Title: Plasmodium falciparum PF3D7_0530300, Uncharacterized protein [C0H4G8]

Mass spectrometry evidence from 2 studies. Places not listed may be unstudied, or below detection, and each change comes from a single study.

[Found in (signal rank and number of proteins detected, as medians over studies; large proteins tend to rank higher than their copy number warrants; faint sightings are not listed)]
  cultured cells  rank 1800 of 4200 (1 study)
  gametocytes  rank 2400 of 4300 (1 study)

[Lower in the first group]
  GD1 knockout vs wild type, day 5 — Plasmodium falciparum gametocytes in cultured human red blood cells — 1.5x (n=5)

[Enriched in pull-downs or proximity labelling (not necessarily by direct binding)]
  PhIL1-BirA-GFP with biotin vs wild-type 3D7 with biotin — streptavidin pull-downs from Plasmodium falciparum PfPhIL1-BirA-GFP blood-stage parasites vs streptavidin pull-downs from Plasmodium falciparum 3D7 blood-stage parasites — 13x (n=2)